# PA14_09580, Nitronate monooxygenase in Pseudomonas aeruginosa

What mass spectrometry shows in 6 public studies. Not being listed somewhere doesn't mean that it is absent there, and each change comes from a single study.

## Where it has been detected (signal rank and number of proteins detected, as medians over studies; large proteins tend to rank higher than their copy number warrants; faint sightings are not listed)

• pellicle biofilm  rank 420 of 1800 (1 study)
• cultured cells  rank 1100 of 2700 (5 studies, 480 to 1200)

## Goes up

• 10 µM calprotectin vs untreated — Pseudomonas aeruginosa PA14 cells grown in metal-replete chemically defined medium — 2.4× (n=5)

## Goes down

• 24 h carbon starvation (after nitrogen starvation) vs 48 h nitrogen starvation — Pseudomonas aeruginosa UCBPP-PA14 cells in MOPS minimal medium — 1.7× (n=4)